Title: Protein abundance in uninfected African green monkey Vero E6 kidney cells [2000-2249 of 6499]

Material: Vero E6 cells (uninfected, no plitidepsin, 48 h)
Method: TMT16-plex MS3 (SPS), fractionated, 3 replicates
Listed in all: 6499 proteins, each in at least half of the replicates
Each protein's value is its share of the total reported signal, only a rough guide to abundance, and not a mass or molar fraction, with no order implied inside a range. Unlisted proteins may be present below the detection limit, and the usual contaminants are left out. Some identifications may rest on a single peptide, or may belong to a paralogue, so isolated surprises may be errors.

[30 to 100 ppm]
gene	name	matched_species
ABCB10	ATP-binding cassette sub-family B member 10, mitochondrial	Homo sapiens
ABCB7	Iron-sulfur clusters transporter ABCB7, mitochondrial	Homo sapiens
ABI1	Abl interactor 1	Homo sapiens
ABLIM1	Actin-binding LIM protein 1	Homo sapiens
ACADM	Medium-chain specific acyl-CoA dehydrogenase, mitochondrial	Homo sapiens
ACTR1A	Alpha-centractin	Homo sapiens
ADPRS	ADP-ribosylhydrolase ARH3	Homo sapiens
ANAPC2	Anaphase-promoting complex subunit 2	Homo sapiens
ANAPC4	Anaphase-promoting complex subunit 4	Homo sapiens
ANAPC7	Anaphase-promoting complex subunit 7	Homo sapiens
AP3S1	AP-3 complex subunit sigma-1	Homo sapiens
ARHGEF5	Rho guanine nucleotide exchange factor 5	Homo sapiens
ARPC3	Actin-related protein 2/3 complex subunit 3	Homo sapiens
ATP5PF	ATP synthase peripheral stalk subunit F6, mitochondrial	Homo sapiens
ATP6V0D1	V-type proton ATPase subunit d 1	Homo sapiens
ATP6V1F	V-type proton ATPase subunit F	Homo sapiens
AUP1	Lipid droplet-regulating VLDL assembly factor AUP1	Homo sapiens
B2M	Beta-2-microglobulin	Chlorocebus sabaeus
B3GLCT	Beta-1,3-glucosyltransferase	Homo sapiens
BAG3	BAG family molecular chaperone regulator 3	Homo sapiens
BCAM	Basal cell adhesion molecule	Homo sapiens
BRD2	Bromodomain-containing protein 2	Homo sapiens
BRD3	Bromodomain-containing protein 3	Homo sapiens
CAB39	Calcium-binding protein 39	Homo sapiens
CACTIN	Splicing factor Cactin	Homo sapiens
CAMSAP3	Calmodulin-regulated spectrin-associated protein 3	Homo sapiens
CASKIN2	Caskin-2	Homo sapiens
CAV1	Caveolin-1	Chlorocebus sabaeus
CBX1	Chromobox protein homolog 1	Homo sapiens
CCDC51	Mitochondrial potassium channel	Homo sapiens
CD9	CD9 antigen	Chlorocebus sabaeus
CDC73	Parafibromin	Homo sapiens
CERT1	Ceramide transfer protein	Homo sapiens
CGNL1	Cingulin-like protein 1	Homo sapiens
CHD3	Chromodomain-helicase-DNA-binding protein 3	Homo sapiens
CHTOP	Chromatin target of PRMT1 protein	Homo sapiens
CMTR1	Cap-specific mRNA (nucleoside-2'-O-)-methyltransferase 1	Homo sapiens
CNDP2	Cytosolic non-specific dipeptidase	Pongo abelii
COL4A2	Collagen alpha-2(IV) chain	Homo sapiens
COL7A1	Collagen alpha-1(VII) chain	Homo sapiens
CPPED1	Serine/threonine-protein phosphatase CPPED1	Pongo abelii
CPSF7	Cleavage and polyadenylation specificity factor subunit 7	Homo sapiens
CRK	Adapter molecule crk	Homo sapiens
CSNK2B	Casein kinase II subunit beta	Homo sapiens
CTDSPL2	CTD small phosphatase-like protein 2	Homo sapiens
CTSA	Lysosomal protective protein	Homo sapiens
CTSZ	Cathepsin Z	Homo sapiens
CTTNBP2NL	CTTNBP2 N-terminal-like protein	Homo sapiens
CUX1	Homeobox protein cut-like 1	Homo sapiens
CYP20A1	Cytochrome P450 20A1	Homo sapiens
DAG1	Dystroglycan 1	Homo sapiens
DCAF7	DDB1- and CUL4-associated factor 7	Homo sapiens
DDX24	ATP-dependent RNA helicase DDX24	Homo sapiens
DDX52	Probable ATP-dependent RNA helicase DDX52	Homo sapiens
DHX8	ATP-dependent RNA helicase DHX8	Homo sapiens
DIP2B	Disco-interacting protein 2 homolog B	Homo sapiens
DNAJC5	DnaJ homolog subfamily C member 5	Homo sapiens
DOCK6	Dedicator of cytokinesis protein 6	Homo sapiens
DPCD	Protein DPCD	Homo sapiens
DPP7	Dipeptidyl peptidase 2	Homo sapiens
DYNC1I2	Cytoplasmic dynein 1 intermediate chain 2	Homo sapiens
EHD4	EH domain-containing protein 4	Homo sapiens
EIF1	Eukaryotic translation initiation factor 1	Homo sapiens
EIF2B1	Translation initiation factor eIF2B subunit alpha	Macaca fascicularis
EIF4A2	Eukaryotic initiation factor 4A-II	Homo sapiens
EMC7	Endoplasmic reticulum membrane protein complex subunit 7	Homo sapiens
ENSA	Alpha-endosulfine	Homo sapiens
EPG5	Ectopic P granules protein 5 homolog	Homo sapiens
ERCC3	General transcription and DNA repair factor IIH helicase/translocase subunit XPB	Macaca fascicularis
EXOC2	Exocyst complex component 2	Homo sapiens
EXOC4	Exocyst complex component 4	Homo sapiens
EXOC6B	Exocyst complex component 6B	Homo sapiens
EXOSC4	Exosome complex component RRP41	Homo sapiens
FAM120C	Constitutive coactivator of PPAR-gamma-like protein 2	Homo sapiens
FAM83H	Protein FAM83H	Homo sapiens
FAT1	Protocadherin Fat 1	Homo sapiens
FCHO2	F-BAR domain only protein 2	Homo sapiens
FHL2	Four and a half LIM domains protein 2	Homo sapiens
FKBP1A	Peptidyl-prolyl cis-trans isomerase FKBP1A	Homo sapiens
FOXK1	Forkhead box protein K1	Homo sapiens
FXN	Frataxin, mitochondrial	Macaca fascicularis
GALK2	N-acetylgalactosamine kinase	Homo sapiens
GCC1	GRIP and coiled-coil domain-containing protein 1	Homo sapiens
GGCX	Vitamin K-dependent gamma-carboxylase	Homo sapiens
GIT1	ARF GTPase-activating protein GIT1	Homo sapiens
GK3/GK	Glycerol kinase 3	Homo sapiens
GLA	Alpha-galactosidase A	Homo sapiens
GNAI3	Guanine nucleotide-binding protein G(i) subunit alpha-3	Homo sapiens
GNL2	Nucleolar GTP-binding protein 2	Homo sapiens
GNL3	Guanine nucleotide-binding protein-like 3	Homo sapiens
GSTCD	Glutathione S-transferase C-terminal domain-containing protein	Macaca fascicularis
HELZ	Probable helicase with zinc finger domain	Homo sapiens
HEXA	Beta-hexosaminidase subunit alpha	Pongo abelii
HMOX1	Heme oxygenase 1	Pongo abelii
HNF1B	Hepatocyte nuclear factor 1-beta	Homo sapiens
HOOK3	Protein Hook homolog 3	Homo sapiens
INPPL1	Phosphatidylinositol 3,4,5-trisphosphate 5-phosphatase 2	Homo sapiens
INTS1	Integrator complex subunit 1	Homo sapiens
INTS11	Integrator complex subunit 11	Homo sapiens
IRF2BP2	Interferon regulatory factor 2-binding protein 2	Homo sapiens
KLC2	Kinesin light chain 2	Homo sapiens
KNTC1	Kinetochore-associated protein 1	Homo sapiens
LAMTOR2	Ragulator complex protein LAMTOR2	Homo sapiens
LCMT1	Leucine carboxyl methyltransferase 1	Homo sapiens
LEMD3	Inner nuclear membrane protein Man1	Homo sapiens
MAP3K20	Mitogen-activated protein kinase kinase kinase 20	Homo sapiens
MBD2	Methyl-CpG-binding domain protein 2	Homo sapiens
MCUR1	Mitochondrial calcium uniporter regulator 1	Homo sapiens
MED1	Mediator of RNA polymerase II transcription subunit 1	Homo sapiens
MED24	Mediator of RNA polymerase II transcription subunit 24	Homo sapiens
MEPCE	7SK snRNA methylphosphate capping enzyme	Homo sapiens
MET	Hepatocyte growth factor receptor	Chlorocebus sabaeus
MICALL1	MICAL-like protein 1	Homo sapiens
MINPP1	Multiple inositol polyphosphate phosphatase 1	Homo sapiens
MIOS	GATOR2 complex protein MIOS	Homo sapiens
MPHOSPH10	U3 small nucleolar ribonucleoprotein protein MPP10	Homo sapiens
MRPL46	Large ribosomal subunit protein mL46	Homo sapiens
MRPS31	Small ribosomal subunit protein mS31	Homo sapiens
MYO9B	Unconventional myosin-IXb	Homo sapiens
NAPA	Alpha-soluble NSF attachment protein	Homo sapiens
NCLN	BOS complex subunit NCLN	Homo sapiens
NDUFAF7	Protein arginine methyltransferase NDUFAF7, mitochondrial	Homo sapiens
NDUFS2	NADH dehydrogenase [ubiquinone] iron-sulfur protein 2, mitochondrial	Gorilla gorilla
NDUFV1	NADH dehydrogenase [ubiquinone] flavoprotein 1, mitochondrial	Pan troglodytes
NEDD4	E3 ubiquitin-protein ligase NEDD4	Homo sapiens
NEDD4L	E3 ubiquitin-protein ligase NEDD4-like	Homo sapiens
NELFCD	Negative elongation factor C/D	Homo sapiens
NELFE	Negative elongation factor E	Homo sapiens
NEU1	Sialidase-1	Homo sapiens
NFKB1	Nuclear factor NF-kappa-B p105 subunit	Homo sapiens
NFYC	Nuclear transcription factor Y subunit gamma	Homo sapiens
NGLY1	Peptide-N(4)-(N-acetyl-beta-glucosaminyl)asparagine amidase	Macaca fascicularis
NOL10	Nucleolar protein 10	Homo sapiens
NOP14	Nucleolar protein 14	Homo sapiens
NOS1AP	Carboxyl-terminal PDZ ligand of neuronal nitric oxide synthase protein	Homo sapiens
NPM3	Nucleoplasmin-3	Homo sapiens
NUB1	NEDD8 ultimate buster 1	Homo sapiens
NUDCD3	NudC domain-containing protein 3	Pongo abelii
OCIAD2	OCIA domain-containing protein 2	Homo sapiens
OSBPL1A	Oxysterol-binding protein-related protein 1	Homo sapiens
OSTF1	Osteoclast-stimulating factor 1	Homo sapiens
OXR1	Oxidation resistance protein 1	Homo sapiens
P4HB	Protein disulfide-isomerase	Homo sapiens
PAK1	Serine/threonine-protein kinase PAK 1	Homo sapiens
PARP3	Protein mono-ADP-ribosyltransferase PARP3	Homo sapiens
PARP4	Protein mono-ADP-ribosyltransferase PARP4	Homo sapiens
PBLD	Phenazine biosynthesis-like domain-containing protein	Pongo abelii
PBXIP1	Pre-B-cell leukemia transcription factor-interacting protein 1	Homo sapiens
PDCD5	Programmed cell death protein 5	Homo sapiens
PDHX	Pyruvate dehydrogenase protein X component, mitochondrial	Homo sapiens
PDZD8	PDZ domain-containing protein 8	Homo sapiens
PHF2	Lysine-specific demethylase PHF2	Homo sapiens
PHF5A	PHD finger-like domain-containing protein 5A	Homo sapiens
PHIP	PH-interacting protein	Homo sapiens
PI4K2A	Phosphatidylinositol 4-kinase type 2-alpha	Homo sapiens
PIK3R2	Phosphatidylinositol 3-kinase regulatory subunit beta	Homo sapiens
PIK3R4	Phosphoinositide 3-kinase regulatory subunit 4	Homo sapiens
PMPCB	Mitochondrial-processing peptidase subunit beta	Pongo abelii
POFUT2	GDP-fucose protein O-fucosyltransferase 2	Homo sapiens
POLR2H	DNA-directed RNA polymerases I, II, and III subunit RPABC3	Homo sapiens
PPIG	Peptidyl-prolyl cis-trans isomerase G	Homo sapiens
PPIL1	Peptidyl-prolyl cis-trans isomerase-like 1	Homo sapiens
PPP1CB	Serine/threonine-protein phosphatase PP1-beta catalytic subunit	Homo sapiens
PPP1R13L	RelA-associated inhibitor	Homo sapiens
PPP1R7	Protein phosphatase 1 regulatory subunit 7	Homo sapiens
PPP2R5E	Serine/threonine-protein phosphatase 2A 56 kDa regulatory subunit epsilon isoform	Homo sapiens
PPP3CA	Protein phosphatase 3 catalytic subunit alpha	Homo sapiens
PREB	Guanine nucleotide-exchange factor SEC12	Homo sapiens
PRKAA1	5'-AMP-activated protein kinase catalytic subunit alpha-1	Homo sapiens
PRMT9	Protein arginine N-methyltransferase 9	Homo sapiens
PRPF39	Pre-mRNA-processing factor 39	Homo sapiens
PRRC2B	Protein PRRC2B	Homo sapiens
PTPA	Serine/threonine-protein phosphatase 2A activator	Homo sapiens
PUM3	Pumilio homolog 3	Homo sapiens
PUS1	Pseudouridylate synthase 1 homolog	Homo sapiens
RAB29	Ras-related protein Rab-7L1	Homo sapiens
RABGAP1	Rab GTPase-activating protein 1	Homo sapiens
RAD21	Double-strand-break repair protein rad21 homolog	Homo sapiens
RBBP4	Histone-binding protein RBBP4	Homo sapiens
RBM5	RNA-binding protein 5	Homo sapiens
RBM6	RNA-binding protein 6	Homo sapiens
RBPMS	RNA-binding protein with multiple splicing	Homo sapiens
RCOR1	REST corepressor 1	Homo sapiens
REPS1	RalBP1-associated Eps domain-containing protein 1	Homo sapiens
RFC5	Replication factor C subunit 5	Homo sapiens
RHOC	Rho-related GTP-binding protein RhoC	Homo sapiens
RIC8A	Chaperone Ric-8A	Macaca fascicularis
RPL13A	Large ribosomal subunit protein uL13	Homo sapiens
RPS27	Small ribosomal subunit protein eS27	Homo sapiens
RRAS	Ras-related protein R-Ras	Homo sapiens
RRAS2	Ras-related protein R-Ras2	Homo sapiens
RTN3	Reticulon-3	Homo sapiens
SAP130	Histone deacetylase complex subunit SAP130	Homo sapiens
SAP30BP	SAP30-binding protein	Homo sapiens
SARNP	SAP domain-containing ribonucleoprotein	Homo sapiens
SCAF11	Protein SCAF11	Homo sapiens
SCAF4	SR-related and CTD-associated factor 4	Homo sapiens
SCAMP3	Secretory carrier-associated membrane protein 3	Homo sapiens
SETD2	Histone-lysine N-methyltransferase SETD2	Homo sapiens
SF3B5	Splicing factor 3B subunit 5	Homo sapiens
SKIC3	Superkiller complex protein 3	Homo sapiens
SLC12A4	Solute carrier family 12 member 4	Homo sapiens
SMAP	Small acidic protein	Homo sapiens
SMG6	Telomerase-binding protein EST1A	Pongo abelii
SNU13	NHP2-like protein 1	Homo sapiens
SRPRB	Signal recognition particle receptor subunit beta	Homo sapiens
SRSF5	Serine/arginine-rich splicing factor 5	Homo sapiens
STK4	Serine/threonine-protein kinase 4	Chlorocebus sabaeus
STRN3	Striatin-3	Homo sapiens
STX4	Syntaxin-4	Homo sapiens
SUN1	SUN domain-containing protein 1	Homo sapiens
SURF2	Surfeit locus protein 2	Homo sapiens
SYNE1	Nesprin-1	Homo sapiens
TASOR	Protein TASOR	Homo sapiens
TBC1D5	TBC1 domain family member 5	Homo sapiens
TBC1D8B	TBC1 domain family member 8B	Homo sapiens
TBK1	Serine/threonine-protein kinase TBK1	Homo sapiens
TBL1XR1	F-box-like/WD repeat-containing protein TBL1XR1	Homo sapiens
TBL3	Transducin beta-like protein 3	Homo sapiens
THADA	tRNA (32-2'-O)-methyltransferase regulator THADA	Chlorocebus sabaeus
TIAL1	Nucleolysin TIAR	Homo sapiens
TIMM9	Mitochondrial import inner membrane translocase subunit Tim9	Homo sapiens
TMEM205	Transmembrane protein 205	Homo sapiens
TNS1	Tensin-1	Homo sapiens
TRIP13	Pachytene checkpoint protein 2 homolog	Homo sapiens
TSG101	Tumor susceptibility gene 101 protein	Homo sapiens
TSPO	Translocator protein	Homo sapiens
TUBB6	Tubulin beta-6 chain	Homo sapiens
UBE2D3	Ubiquitin-conjugating enzyme E2 D3	Homo sapiens
UBE2Q1	Ubiquitin-conjugating enzyme E2 Q1	Homo sapiens
UBE3C	Ubiquitin-protein ligase E3C	Homo sapiens
UCHL3	Ubiquitin carboxyl-terminal hydrolase isozyme L3	Homo sapiens
UGGT2	UDP-glucose:glycoprotein glucosyltransferase 2	Homo sapiens
USP34	Ubiquitin carboxyl-terminal hydrolase 34	Homo sapiens
UTP18	U3 small nucleolar RNA-associated protein 18 homolog	Homo sapiens
UTP25	U3 small nucleolar RNA-associated protein 25 homolog	Homo sapiens
WASH2P/WASH3P	WAS protein family homolog 2	Homo sapiens
WDHD1	WD repeat and HMG-box DNA-binding protein 1	Homo sapiens
WDR19	WD repeat-containing protein 19	Homo sapiens
WDR48	WD repeat-containing protein 48	Homo sapiens
WDR91	WD repeat-containing protein 91	Pongo abelii
WIPI2	WD repeat domain phosphoinositide-interacting protein 2	Homo sapiens
XPNPEP3	Xaa-Pro aminopeptidase 3	Pongo abelii
XRCC1	DNA repair protein XRCC1	Homo sapiens
YTHDF2	YTH domain-containing family protein 2	Homo sapiens
ZC3H7A	Zinc finger CCCH domain-containing protein 7A	Homo sapiens
ZMYM4	Zinc finger MYM-type protein 4	Homo sapiens
ZNF24	Zinc finger protein 24	Pan paniscus
ZNF800	Zinc finger protein 800	Homo sapiens
ZW10	Centromere/kinetochore protein zw10 homolog	Homo sapiens